IGF2R – Cation-independent mannose-6-phosphate receptor, Canis lupus

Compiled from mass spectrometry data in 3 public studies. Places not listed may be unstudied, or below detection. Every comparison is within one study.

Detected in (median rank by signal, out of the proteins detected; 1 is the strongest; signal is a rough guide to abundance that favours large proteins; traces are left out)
  mammary tumor: no. 630 of 2000 (1 study)
  endothelial colony-forming cells: no. 3400 of 7200 (1 study)

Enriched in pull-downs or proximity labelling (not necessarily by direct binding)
  streptavidin pull-downs from canine MDCK cells stably expressing OSBP-TurboID-HA vs streptavidin pull-downs from wild-type canine MDCK cells without TurboID; OSBP-TurboID vs wild-type cells without TurboID: quantified only in DMSO (n=3)